## ASB9 Ankyrin repeat and SOCS box containing 9 in Bos taurus [E1BKE5]

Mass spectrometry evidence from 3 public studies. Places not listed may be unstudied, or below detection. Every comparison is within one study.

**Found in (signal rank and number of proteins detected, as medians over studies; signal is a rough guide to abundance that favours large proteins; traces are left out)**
* testis: #1100 of 4400 (1 study)
* kidney: #2400 of 5200 (1 study)
* granulosa cells: #2500 of 4100 (1 study)